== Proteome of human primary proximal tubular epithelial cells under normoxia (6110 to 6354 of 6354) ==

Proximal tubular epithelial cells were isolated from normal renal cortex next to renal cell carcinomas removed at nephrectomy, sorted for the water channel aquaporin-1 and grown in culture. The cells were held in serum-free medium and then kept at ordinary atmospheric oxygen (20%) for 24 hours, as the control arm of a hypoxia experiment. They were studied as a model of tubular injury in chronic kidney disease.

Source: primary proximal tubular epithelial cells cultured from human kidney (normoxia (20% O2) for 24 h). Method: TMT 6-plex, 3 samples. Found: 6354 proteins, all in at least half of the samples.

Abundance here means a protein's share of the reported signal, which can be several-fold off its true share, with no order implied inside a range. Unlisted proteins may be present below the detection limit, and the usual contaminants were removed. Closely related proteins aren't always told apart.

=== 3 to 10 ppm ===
symbol	protein id	protein
CFAP298-TCP10L	H7BZW1	CFAP298-TCP10L readthrough
CTTNBP2	Q8WZ74	Cortactin-binding protein 2
DENND11	A4D1U4	DENN domain-containing protein 11
HOOK2	Q96ED9	Protein Hook homolog 2
LTBP3	Q9NS15	Latent-transforming growth factor beta-binding protein 3
MVD	P53602	Diphosphomevalonate decarboxylase
PPP2R1B	P30154	Serine/threonine-protein phosphatase 2A 65 kDa regulatory subunit A beta isoform
SLC2A8	Q9NY64	Solute carrier family 2, facilitated glucose transporter member 8
STAMBPL1	Q96FJ0	AMSH-like protease
TBC1D8B	Q0IIM8	TBC1 domain family member 8B
WDR41	Q9HAD4	WD repeat-containing protein 41
ZNF761	Q86XN6	Zinc finger protein 761

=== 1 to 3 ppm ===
gene	accession	name
ABL1	P00519	Tyrosine-protein kinase ABL1
ABLIM1	Q5T6N4	Actin-binding LIM protein 1
ACOT4	Q8N9L9	Peroxisomal succinyl-coenzyme A thioesterase
ADARB1	P78563	Double-stranded RNA-specific editase 1
AGTPBP1	J3KNS1	Cytosolic carboxypeptidase 1
ANAPC4	Q9UJX5	Anaphase-promoting complex subunit 4
ANKRD26	E7ESJ3	Uncharacterized protein
ANKRD44	Q8N8A2	Serine/threonine-protein phosphatase 6 regulatory ankyrin repeat subunit B
AP5B1	Q2VPB7	AP-5 complex subunit beta-1
APTX	Q7Z2E3	Aprataxin
ARHGEF17	Q96PE2	Rho guanine nucleotide exchange factor 17
ARHGEF5	Q12774	Rho guanine nucleotide exchange factor 5
ARPP19	H3BMD8	cAMP-regulated phosphoprotein 19
BANP	Q8N9N5	Protein BANP
BCL2	P10415	Apoptosis regulator Bcl-2
BGN	P21810	Biglycan
BHLHE41	Q9C0J9	Class E basic helix-loop-helix protein 41
BIRC6	Q9NR09	Dual E2 ubiquitin-conjugating enzyme/E3 ubiquitin-protein ligase BIRC6
C1orf43	Q9BWL3	Protein C1orf43
C7orf25	Q9BPX7	UPF0415 protein C7orf25
CACUL1	Q86Y37	CDK2-associated and cullin domain-containing protein 1
CAMK1	Q14012	Calcium/calmodulin-dependent protein kinase type 1
CASP8	Q14790	Caspase-8
CASTOR2	A6NHX0	Cytosolic arginine sensor for mTORC1 subunit 2
CCDC80	Q76M96	Coiled-coil domain-containing protein 80
CDC42EP4	Q9H3Q1	Cdc42 effector protein 4
CDH4	P55283	Cadherin-4
CDR2	Q01850	Cerebellar degeneration-related protein 2
CECR5	A8MYZ9	Cat eye syndrome critical region protein 5
CENPM	Q9NSP4	Centromere protein M
CHD3	Q12873	Chromodomain-helicase-DNA-binding protein 3
CLSTN2	Q9H4D0	Calsyntenin-2
CLU	P10909	Clusterin
CNOT7	Q9UIV1	CCR4-NOT transcription complex subunit 7
CNTNAP3	Q9BZ76	Contactin-associated protein-like 3
COL2A1	P02458	Collagen alpha-1(II) chain
CTDSP2	A0A087WWW2	Carboxy-terminal domain RNA polymerase II polypeptide A small phosphatase 2
CXorf38	Q8TB03	Uncharacterized protein CXorf38
CYP3A4	P08684	Cytochrome P450 3A4
CYP3A5	P20815	Cytochrome P450 3A5
DAXX	Q9UER7	Death domain-associated protein 6
DDHD2	O94830	Triacylglycerol hydrolase DDHD2
DDX60L	Q5H9U9	Probable ATP-dependent RNA helicase DDX60-like
DENND5B	G3V1S3	DENN domain-containing protein 5B
DIAPH3	Q9NSV4	Protein diaphanous homolog 3
DVL1	O14640	Segment polarity protein dishevelled homolog DVL-1
DYNC2H1	Q8NCM8	Cytoplasmic dynein 2 heavy chain 1
DYRK2	Q92630	Dual specificity tyrosine-phosphorylation-regulated kinase 2
E9PCH4	E9PCH4	Rap guanine nucleotide exchange factor 6
ELP6	Q0PNE2	Elongator complex protein 6
EMC9	Q9Y3B6	ER membrane protein complex subunit 9
EPPK1	P58107	Epiplakin
FAAH	O00519	Fatty-acid amide hydrolase 1
FAM184A	Q8NB25	Protein FAM184A
FAM219A	Q8IW50	Protein FAM219A
FBLL1	A6NHQ2	RNA 2'-O-methyltransferase FBLL1
FZD1	Q9UP38	Frizzled-1
GATAD2A	Q86YP4	Transcriptional repressor p66-alpha
GRAMD3	D6REP5	GRAM domain-containing protein 3
GSK3A	P49840	Glycogen synthase kinase-3 alpha
HAUS3	Q68CZ6	HAUS augmin-like complex subunit 3
HGH1	Q9BTY7	Protein HGH1 homolog
HLA-H	P01893	Putative HLA class I histocompatibility antigen, alpha chain H
HMBS	P08397	Porphobilinogen deaminase
HNRNPCL1	O60812	Heterogeneous nuclear ribonucleoprotein C-like 1
HOXB8	P17481	Homeobox protein Hox-B8
HOXD10	P28358	Homeobox protein Hox-D10
IFIT3	O14879	Interferon-induced protein with tetratricopeptide repeats 3
IFT27	Q9BW83	Intraflagellar transport protein 27 homolog
IFT56	A0AVF1	Intraflagellar transport protein 56
IFT70A	Q86WT1	Intraflagellar transport protein 70A
IFT80	Q9P2H3	Intraflagellar transport protein 80 homolog
IL1R1	P14778	Interleukin-1 receptor type 1
JAK2	O60674	Tyrosine-protein kinase JAK2
JMJD6	Q6NYC1	Bifunctional arginine demethylase and lysyl-hydroxylase JMJD6
KAT2A	Q92830	Histone acetyltransferase KAT2A
KL	Q9UEF7	Klotho
KLC2	Q9H0B6	Kinesin light chain 2
LRIF1	Q5T3J3	Ligand-dependent nuclear receptor-interacting factor 1
LTV1	Q96GA3	Protein LTV1 homolog
MAEA	E7ESC7	Macrophage erythroblast attacher
MAP2K2	P36507	Dual specificity mitogen-activated protein kinase kinase 2
MAP3K21	Q5TCX8	Mitogen-activated protein kinase kinase kinase 21
MAP7	A0A087WZ40	Ensconsin
MAST2	Q6P0Q8	Microtubule-associated serine/threonine-protein kinase 2
MCF2L	O15068	Guanine nucleotide exchange factor DBS
METTL26	Q96S19	Methyltransferase-like 26
MIA2	Q96PC5	Melanoma inhibitory activity protein 2
MINDY3	Q9H8M7	Ubiquitin carboxyl-terminal hydrolase MINDY-3
MLXIP	Q9HAP2	MLX-interacting protein
MNAT1	P51948	CDK-activating kinase assembly factor MAT1
MTHFR	P42898	Methylenetetrahydrofolate reductase (NADPH)
MTMR6	Q9Y217	Phosphatidylinositol-3,5-bisphosphate 3-phosphatase MTMR6
NACA4P	Q9BZK3	Putative nascent polypeptide-associated complex subunit alpha-like protein
NEU3	Q9UQ49	Sialidase-3
NFYA	P23511	Nuclear transcription factor Y subunit alpha
NGLY1	H0Y2P2	Peptide-N(4)-(N-acetyl-beta-glucosaminyl)asparagine amidase
NIPSNAP3B	Q9BS92	Protein NipSnap homolog 3B
NUDT16	Q96DE0	U8 snoRNA-decapping enzyme
NXT1	Q9UKK6	NTF2-related export protein 1
OSBPL2	Q9H1P3	Oxysterol-binding protein-related protein 2
OTUD7B	Q6GQQ9	OTU domain-containing protein 7B
PABPC5	Q96DU9	Polyadenylate-binding protein 5
PBX1	P40424	Pre-B-cell leukemia transcription factor 1
PFKFB3	Q16875	6-phosphofructo-2-kinase/fructose-2,6-bisphosphatase 3
PHLDA3	Q9Y5J5	Pleckstrin homology-like domain family A member 3
PIH1D1	Q9NWS0	PIH1 domain-containing protein 1
PIK3R1	P27986	Phosphatidylinositol 3-kinase regulatory subunit alpha
PIK3R2	O00459	Phosphatidylinositol 3-kinase regulatory subunit beta
PLA1A	Q53H76	Phospholipase A1 member A
PLEKHA4	Q9H4M7	Pleckstrin homology domain-containing family A member 4
PLEKHO1	Q53GL0	Pleckstrin homology domain-containing family O member 1
PLXNB3	Q9ULL4	Plexin-B3
PPIL2	Q13356	RING-type E3 ubiquitin-protein ligase PPIL2
PPP1R14B	Q96C90	Protein phosphatase 1 regulatory subunit 14B
PPP2R3A	Q06190	Serine/threonine-protein phosphatase 2A regulatory subunit B'' subunit alpha
PPP3CB	P16298	Serine/threonine-protein phosphatase 2B catalytic subunit beta isoform
PRKAA2	A0A087WXX9	5'-AMP-activated protein kinase catalytic subunit alpha-2
PYGM	P11217	Glycogen phosphorylase, muscle form
RAB11A	P62491	Ras-related protein Rab-11A
RAB15	P59190	Ras-related protein Rab-15
RAC3	P60763	Ras-related C3 botulinum toxin substrate 3
RBM26	A0A087X0H9	RNA-binding protein 26
RELCH	Q9P260	RAB11-binding protein RELCH
RFFL	Q8WZ73	E3 ubiquitin-protein ligase rififylin
RFX7	Q2KHR2	DNA-binding protein RFX7
RIN1	Q13671	Ras and Rab interactor 1
RPA3	P35244	Replication protein A 14 kDa subunit
RPE	Q96AT9	Ribulose-phosphate 3-epimerase
RPS6KA4	O75676	Ribosomal protein S6 kinase alpha-4
RRM2	P31350	Ribonucleoside-diphosphate reductase subunit M2
RSRC2	Q7L4I2	Arginine/serine-rich coiled-coil protein 2
RTF2	Q9BY42	Replication termination factor 2
RUFY2	Q8WXA3	RUN and FYVE domain-containing protein 2
SAMD9	Q5K651	Sterile alpha motif domain-containing protein 9
SARG	Q9BW04	Specifically androgen-regulated gene protein
SAYSD1	Q9NPB0	SAYSvFN domain-containing protein 1
SCAI	Q8N9R8	Protein SCAI
SCYL2	Q6P3W7	SCY1-like protein 2
SECTM1	Q8WVN6	Secreted and transmembrane protein 1
SESN1	Q9Y6P5	Sestrin-1
SESN2	P58004	Sestrin-2
SEZ6L2	A0A087WYL5	Seizure 6-like protein 2
SFT2D3	Q587I9	Vesicle transport protein SFT2C
SGF29	Q96ES7	SAGA-associated factor 29
SGPP2	Q8IWX5	Sphingosine-1-phosphate phosphatase 2
SLC35F2	Q8IXU6	Solute carrier family 35 member F2
SLC4A1AP	Q9BWU0	Kanadaptin
SMG1	Q96Q15	Serine/threonine-protein kinase SMG1
SMN1	E7EQZ4	Survival motor neuron protein
SNRPN	P63162	Small nuclear ribonucleoprotein-associated protein N
SNX7	Q9UNH6	Sorting nexin-7
SPC24	K7ESQ2	Kinetochore protein Spc24
SPICE1	Q8N0Z3	Spindle and centriole-associated protein 1
SPIRE1	Q08AE8	Protein spire homolog 1
SPON2	Q9BUD6	Spondin-2
SSH1	Q8WYL5	Protein phosphatase Slingshot homolog 1
SSH2	F5H527	Protein phosphatase Slingshot homolog 2
STEEP1	Q9H5V9	STING ER exit protein
SULT1A1	P50225	Sulfotransferase 1A1
SYNGR1	O43759	Synaptogyrin-1
TASOR2	Q5VWN6	Protein TASOR 2
TBC1D22B	Q9NU19	TBC1 domain family member 22B
TBC1D31	Q96DN5	TBC1 domain family member 31
TCEA3	O75764	Transcription elongation factor A protein 3
TECPR1	Q7Z6L1	Tectonin beta-propeller repeat-containing protein 1
THAP12	O43422	52 kDa repressor of the inhibitor of the protein kinase
TMEM164	Q5U3C3	Transmembrane protein 164
TNS2	Q63HR2	Tensin-2
TRAPPC13	A5PLN9	Trafficking protein particle complex subunit 13
TRAPPC2L	H3BP13	Trafficking protein particle complex subunit 2-like protein
TRIM24	O15164	Transcription intermediary factor 1-alpha
TRIM33	Q9UPN9	E3 ubiquitin-protein ligase TRIM33
TRO	Q12816	Trophinin
TUBAL3	A6NHL2	Tubulin alpha chain-like 3
TUBB1	Q9H4B7	Tubulin beta-1 chain
TYMP	P19971	Thymidine phosphorylase
UAP1L1	Q3KQV9	UDP-N-acetylhexosamine pyrophosphorylase-like protein 1
UBTD2	Q8WUN7	Ubiquitin domain-containing protein 2
WASHC2C	Q9Y4E1	WASH complex subunit 2C
WDR24	Q96S15	GATOR2 complex protein WDR24
WDR89	Q96FK6	WD repeat-containing protein 89
WHR1	P49842	Winged helix repair factor 1
YEATS2	Q9ULM3	YEATS domain-containing protein 2
ZBTB7A	O95365	Zinc finger and BTB domain-containing protein 7A
ZMYM2	Q9UBW7	Zinc finger MYM-type protein 2
ZNF184	Q99676	Zinc finger protein 184
ZNF202	O95125	Zinc finger protein 202
ZNF362	Q5T0B9	Zinc finger protein 362
ZNF385A	Q96PM9	Zinc finger protein 385A
ZNF395	Q9H8N7	Zinc finger protein 395
ZNF574	Q6ZN55	Zinc finger protein 574
ZNF646	O15015	Zinc finger protein 646
ZNF768	Q9H5H4	Zinc finger protein 768

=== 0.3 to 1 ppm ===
symbol	protein id	protein name
ACTG1	I3L4N8	Actin, cytoplasmic 2
ADNP2	Q6IQ32	Activity-dependent neuroprotector homeobox protein 2
AKAP11	Q9UKA4	A-kinase anchor protein 11
ANXA2P2	A6NMY6	Putative annexin A2-like protein
AP1M2	Q9Y6Q5	AP-1 complex subunit mu-2
ARHGEF18	Q6ZSZ5	Rho guanine nucleotide exchange factor 18
ARL5A	Q9Y689	ADP-ribosylation factor-like protein 5A
ARV1	Q9H2C2	Protein ARV1
ATP1A3	P13637	Sodium/potassium-transporting ATPase subunit alpha-3
ATP6V0A4	Q9HBG4	V-type proton ATPase 116 kDa subunit a 4
BOD1	Q96IK1	Biorientation of chromosomes in cell division protein 1
CHMP4C	Q96CF2	Charged multivesicular body protein 4c
CSNK1E	P49674	Casein kinase I isoform epsilon
DOHH	Q9BU89	Deoxyhypusine hydroxylase
ELAVL2	B1AM49	ELAV-like protein 2
HAUS4	Q9H6D7	HAUS augmin-like complex subunit 4
IFT122	Q9HBG6	Intraflagellar transport protein 122 homolog
KIAA1161	X6RA92	Myogenesis regulating glycosidase
LRRC14	Q15048	Leucine-rich repeat-containing protein 14
MZT2A	Q6P582	Mitotic-spindle organizing protein 2A
NGEF	Q8N5V2	Ephexin-1
NUDCD3	Q8IVD9	NudC domain-containing protein 3
PCDHGB7	Q9Y5F8	Protocadherin gamma-B7
PIP4K2B	P78356	Phosphatidylinositol 5-phosphate 4-kinase type-2 beta
PMM1	Q92871	Phosphomannomutase 1
PPP2R5B	Q15173	Serine/threonine-protein phosphatase 2A 56 kDa regulatory subunit beta isoform
PRKAB1	Q9Y478	5'-AMP-activated protein kinase subunit beta-1
RAPH1	C9K0J5	Ras association (RalGDS/AF-6) and pleckstrin homology domains 1, isoform CRA_b
RDH10	Q8IZV5	Retinol dehydrogenase 10
RPL10L	Q96L21	Ribosomal protein uL16-like
RXYLT1	Q9Y2B1	Ribitol-5-phosphate xylosyltransferase 1
TBL1X	O60907	F-box-like/WD repeat-containing protein TBL1X
TCF7L2	Q9NQB0	Transcription factor 7-like 2
TLK1	Q9UKI8	Serine/threonine-protein kinase tousled-like 1
TMCO4	Q5TGY1	Transmembrane and coiled-coil domain-containing protein 4
USP9Y	O00507	Ubiquitin carboxyl-terminal hydrolase 9Y
ZFYVE19	Q96K21	Abscission/NoCut checkpoint regulator
ZMYM4	Q5VZL5	Zinc finger MYM-type protein 4
ZNF691	Q5VV52	Zinc finger protein 691